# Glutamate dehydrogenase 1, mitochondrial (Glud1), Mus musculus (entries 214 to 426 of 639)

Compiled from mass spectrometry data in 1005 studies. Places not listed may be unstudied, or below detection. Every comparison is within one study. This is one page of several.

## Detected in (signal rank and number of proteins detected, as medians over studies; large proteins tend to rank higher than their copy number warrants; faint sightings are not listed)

aortic root	#230 of 2400 (1 study)
AML cells	#350 of 5600 (1 study)
T cells	#340 of 5100 (4 studies, 140 to 740)
rectus femoris muscle	#250 of 2700 (1 study)
lung tumor-derived cells	#210 of 1800 (1 study)
retina	#270 of 3000 (16 studies, middle half 190 to 400)
sperm	#320 of 4200 (3 studies, 220 to 450)
TtT/GF cells	#220 of 2000 (1 study)
lung neutrophils	#320 of 4000 (2 studies, 260 to 370)
skin	#260 of 2600 (4 studies, 160 to 560)
subcutaneous adipose tissue	#400 of 6200 (2 studies, 170 to 630)
lung tumor	#360 of 5000 (2 studies, 320 to 390)
3T3-L1 adipocytes	#280 of 3000 (1 study)
cortical neurons	#350 of 4900 (9 studies, middle half 200 to 410)
heart endothelial cells	#150 of 820 (1 study)
ileum	#210 of 1600 (3 studies, 120 to 210)
forearm bone	#420 of 6400 (1 study)
forepaw	#310 of 3500 (1 study)
monocytic MDSCs	#230 of 1900 (1 study)
primary neurons	#380 of 5000 (2 studies, 150 to 600)
calvaria	#360 of 4600 (1 study)
pelvis	#420 of 6100 (1 study)
extensor digitorum longus muscle	#320 of 3400 (2 studies, 180 to 450)
cytotoxic T cells	#450 of 6600 (5 studies, 360 to 570)
BV-2 cells	#430 of 6000 (5 studies, 200 to 710)
Pfa1 cells	#350 of 4100 (1 study)
small cell lung cancer cells	#420 of 5700 (1 study)
pancreatic epithelial cells	#410 of 5400 (1 study)
MPC3 cells	#280 of 2500 (1 study)
heart	#320 of 3300 (38 studies, middle half 270 to 420)
cortical thymic epithelial cells	#310 of 2900 (1 study)
cultured hippocampal neurons	#380 of 4400 (1 study)
visceral adipose tissue	#460 of 6300 (2 studies, 190 to 720)
preMegE bone marrow progenitors	#380 of 4200 (1 study)
pancreatic beta cells	#310 of 2700 (2 studies, 210 to 410)
pancreatic cancer cells	#500 of 7100 (1 study)
cardiomyocytes	#240 of 1600 (4 studies, 200 to 290)
NCU10K cells	#360 of 3600 (1 study)
bone marrow neutrophils	#370 of 3700 (4 studies, 110 to 620)
Ba/F3 cells	#430 of 4900 (3 studies, 360 to 610)
blood myeloid cells	#470 of 6000 (1 study)
thymus	#540 of 7800 (3 studies, 290 to 550)
myeloid-derived suppressor cells	#110 of 340 (1 study)
muscle stem cells	#470 of 5900 (2 studies, 310 to 630)
ML-1 cells	#520 of 7000 (1 study)
cochlea	#220 of 1300 (1 study)
bone marrow	#410 of 4400 (4 studies, 180 to 550)
MEF cells	#450 of 5100 (1 study)
cortical projection neurons	#240 of 1400 (1 study)
blastocyst	#410 of 4200 (5 studies, 340 to 790)
cardiac outflow tract	#510 of 6200 (1 study)
BMA3.1A7 cells	#480 of 5500 (1 study)
heart left ventricle	#320 of 2500 (8 studies, middle half 300 to 330)
aortic arch	#290 of 1900 (2 studies, 160 to 420)
middle cerebral artery	#220 of 1100 (1 study)
EpH4 cells	#280 of 1800 (1 study)
back skin	#400 of 3600 (1 study)
ileum (Mus musculus with Schistosoma mansoni)	#230 of 1100 (1 study)
CLU177 cells	#440 of 4100 (1 study)
neuroblastoma tumor	#630 of 8200 (2 studies, 530 to 730)
Hoxb8-derived neutrophils	#440 of 3900 (1 study)
hematopoietic stem cells	#280 of 1500 (3 studies, 96 to 300)
muscle	#330 of 2200 (2 studies, 270 to 390)
leukemia stem cells	#560 of 6100 (2 studies, 530 to 590)
CGR8 cells	#560 of 6000 (1 study)
retinal progenitor cells	#500 of 4700 (1 study)
NSC-34 cells	#580 of 6300 (1 study)
small mesenteric artery	#240 of 1100 (1 study)
pluripotent stem cells	#620 of 7000 (1 study)
soleus muscle	#440 of 3500 (8 studies, middle half 220 to 460)
femur	#450 of 3700 (2 studies, 430 to 480)
Paneth cells	#500 of 4600 (1 study)
Hepa 1-6 cells	#580 of 6100 (2 studies, 280 to 900)
MC3T3 cells	#160 of 480 (1 study)
skeletal muscle	#410 of 3000 (16 studies, middle half 330 to 500)
Paneth cells (Mus musculus with Salmonella enterica)	#510 of 4600 (1 study)
cecal submucosal edema	#340 of 2100 (1 study)
muscle-tendon junction	#450 of 3400 (1 study)
J774A.1 cells (Mus musculus with Mycobacterium smegmatis)	#160 of 430 (1 study)
intestinal dendritic cells	#190 of 580 (1 study)
dendritic cells	#190 of 560 (1 study)
C2C12 myoblasts	#330 of 1700 (1 study)
somites	#720 of 7500 (1 study)
B16 cells	#630 of 5600 (1 study)
preCFU-E bone marrow progenitors	#560 of 4400 (1 study)
nucleus pulposus	#560 of 4300 (1 study)
colonic mucus	#340 of 1500 (1 study)
Th2 cells	#730 of 7200 (2 studies, 450 to 1000)
lung adenocarcinoma cells	#650 of 5500 (1 study)
testis	#640 of 5200 (9 studies, middle half 550 to 660)
neural stem cells	#530 of 3600 (4 studies, 21 to 1300)
bone marrow pro/pre-B cells	#580 of 4200 (1 study)
anterior presomitic mesoderm	#790 of 7500 (1 study)
head	#700 of 5800 (1 study)
pre-B cells	#510 of 3000 (2 studies, 440 to 580)
quadriceps muscle	#520 of 3100 (3 studies, 160 to 770)
embryo head	#810 of 7400 (1 study)
Neuro-2a cells	#680 of 5200 (4 studies, 500 to 1300)
LSK hematopoietic stem and progenitor cells	#370 of 1500 (1 study)
triceps brachii muscle	#420 of 2000 (1 study)
gastrocnemius muscle	#540 of 3100 (6 studies, 400 to 820)
posterior presomitic mesoderm	#840 of 7400 (1 study)
Hoxb8 progenitor cells	#680 of 4800 (1 study)
B16-F10 cells	#880 of 7400 (1 study)
tibialis anterior muscle	#460 of 1900 (4 studies, 330 to 510)
embryo	#810 of 5400 (2 studies, 410 to 1200)
skeletal muscle fibers	#460 of 1700 (2 studies, 300 to 610)
prostate	#640 of 3100 (2 studies, 600 to 670)
cancer-associated fibroblasts	#860 of 5500 (1 study)
RIL-175 cells	#510 of 1900 (1 study)
granulosa cells	#660 of 3200 (1 study)
tail tendon	#560 of 2300 (1 study)
germinal vesicle oocytes	#720 of 3800 (2 studies, 520 to 930)
oocytes	#540 of 2000 (9 studies, middle half 380 to 730)
activated T cells	#590 of 2300 (1 study)
spermatogonia	#960 of 5900 (2 studies, 730 to 1200)
full-grown oocytes	#730 of 3200 (2 studies, 540 to 920)
cornea	#420 of 1000 (2 studies, 360 to 470)
PMJ2-R cells	#250 of 370 (1 study)
embryonic cerebral cortex	#1100 of 6200 (2 studies, 840 to 1300)
spermatocytes	#1100 of 7000 (1 study)
lens	#750 of 3100 (2 studies, 700 to 800)
intestinal smooth muscle	#420 of 960 (1 study)
bronchoalveolar lavage fluid	#590 of 1900 (2 studies, 470 to 720)
8-cell embryo	#600 of 1900 (4 studies, 440 to 1100)
4-cell embryo	#580 of 1700 (4 studies, 480 to 1200)
lacrimal gland	#540 of 1500 (1 study)
late 2-cell embryo	#1100 of 5200 (2 studies, 950 to 1200)
2-cell embryo	#640 of 1800 (2 studies, 430 to 850)
feces (microbial community with Mus musculus)	#410 of 750 (1 study)
1-cell embryo	#690 of 2000 (2 studies, 530 to 840)
morula	#760 of 2400 (4 studies, 430 to 1100)
mini-oocytes	#1200 of 6000 (1 study)
neocortex	#1100 of 5100 (1 study)
renal proximal tubule cells	#710 of 2000 (1 study)
synovial fluid	#710 of 2000 (1 study)
Pfa1 embryonic fibroblasts	#720 of 1900 (1 study)
late 1-cell embryo	#1200 of 5200 (2 studies, 1100 to 1300)
MII oocytes	#1200 of 5200 (3 studies, 530 to 1400)
neural progenitor cells	#820 of 2400 (3 studies, 92 to 1300)
cornea (Mus musculus with Homo sapiens)	#490 of 830 (1 study)
intestinal villus	#600 of 1000 (1 study)
saliva	#1000 of 2700 (1 study)
pancreatic ductal adenocarcinoma xenograft (Homo sapiens with Mus musculus)	#1200 of 2800 (1 study)
metaphase II oocytes	#880 of 1600 (1 study)
intestinal crypts	#1400 of 3800 (2 studies, 750 to 2000)
cone photoreceptors	#750 of 1100 (1 study)
oocytes and preimplantation embryos	#1200 of 2600 (1 study)
urine	#1100 of 2000 (1 study)
cerebrospinal fluid	#1100 of 1800 (3 studies, 220 to 1500)
cecal contents (microbial community with Mus musculus)	#1100 of 1800 (1 study)
reticulocytes	#1200 of 2000 (1 study)
round spermatids	#2200 of 6100 (2 studies, 2000 to 2300)
peripheral nerve	#2000 of 2900 (1 study)
mammary xenograft tumor (Homo sapiens with Mus musculus)	#3700 of 8100 (1 study)

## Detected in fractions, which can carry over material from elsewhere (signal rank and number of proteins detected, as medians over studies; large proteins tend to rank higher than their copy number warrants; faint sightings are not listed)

primary hepatocytes, insoluble fraction	#8 of 2200 (1 study)
liver, nuclear extract	#16 of 6500 (1 study)
liver, cytoplasm	#18 of 6600 (1 study)
liver, mitochondria	#9 of 1600 (9 studies, middle half 6 to 10)
bone marrow, membranes	#30 of 8500 (1 study)
kidney, extracted fraction	#19 of 2300 (1 study)
kidney tubular epithelial cells, mitochondria	#16 of 1400 (1 study)
liver, membranes	#26 of 3500 (1 study)
splenic dendritic cells, intracellular compartment	#18 of 1500 (1 study)
brain, mitochondria	#27 of 2400 (3 studies, 22 to 94)
kidney, mitochondria	#24 of 1100 (2 studies, 14 to 35)
cerebral cortex, synaptoneurosomes	#54 of 5500 (2 studies, 42 to 66)
embryonic fibroblasts, chromatin gradient fraction 4	#33 of 1900 (1 study)
embryonic fibroblasts, chromatin gradient fraction 3	#25 of 990 (1 study)
synaptosomes	#40 of 2300 (2 studies, 39 to 41)
hippocampus, FACS-sorted mossy fiber synaptosomes	#42 of 2400 (1 study)
cerebral cortex, synaptic membranes	#29 of 1100 (1 study)
striatum, synaptic mitochondria	#28 of 1000 (1 study)
brain, membranes	#54 of 3700 (4 studies, 16 to 150)
striatum, crude synaptosomes	#26 of 830 (1 study)
cerebellum, synaptic membranes	#51 of 3000 (1 study)
brain, synaptoneurosomes	#61 of 4300 (1 study)
hippocampus, synaptosomes	#62 of 3900 (6 studies, 38 to 180)
kidney, nuclear extract	#85 of 7200 (1 study)
brain, nucleus	#44 of 1600 (2 studies, 22 to 67)
T-cell blasts, exosomes	#63 of 3100 (1 study)
prefrontal cortex, synaptic membranes	#63 of 3100 (1 study)
hippocampus, synaptic membranes	#63 of 2900 (1 study)
liver, nucleus	#62 of 2800 (1 study)
brain microvessels, microvascular fragments	#120 of 9100 (1 study)
cerebral cortex, synaptosomes	#97 of 6400 (2 studies, 55 to 140)
kidney, decellularized extracellular matrix	#13 of 110 (1 study)
liver, post-nuclear supernatant	#78 of 3800 (1 study)
small intestinal epithelial cells, membranes	#110 of 6400 (1 study)
inferior colliculus, synaptosome-enriched P2 fraction	#100 of 4700 (1 study)
hepatic stellate cells, membranes	#93 of 3900 (1 study)
hippocampus, P2 membrane fraction	#82 of 2900 (1 study)
hippocampus, autophagic vesicles	#66 of 1800 (1 study)
hepatocytes, culture medium	#58 of 1400 (1 study)
striatum synaptosomes, synaptosomes	#81 of 2500 (1 study)
spleen macrophages, culture medium	#27 of 280 (1 study)
striatum, synaptosomes	#110 of 4300 (2 studies, 37 to 180)
embryonic fibroblasts, membranes	#100 of 3700 (1 study)
tail tendon, soluble fraction	#94 of 2600 (1 study)
urinary bladder, integral membranes	#82 of 1800 (1 study)
liver, decellularized extracellular matrix	#24 of 140 (1 study)
brain, synaptosomes	#90 of 1800 (1 study)
lung, extracellular vesicles	#120 of 2600 (1 study)
striatum, synaptic membranes	#120 of 2700 (2 studies, 58 to 180)
cerebral cortex, synaptic fraction	#94 of 1700 (1 study)
pancreas, soluble fraction	#150 of 4000 (1 study)
liver, extracellular vesicles	#89 of 1400 (1 study)
primary hepatocytes, culture medium	#140 of 2900 (1 study)
hippocampus, soluble fraction	#97 of 1500 (1 study)
heart left ventricle, soluble fraction	#160 of 3800 (1 study)
brain, synaptic vesicles	#140 of 3100 (1 study)
forebrain, integral membranes	#120 of 1900 (1 study)
GT1-7 cells, light organelle pellet	#160 of 3500 (1 study)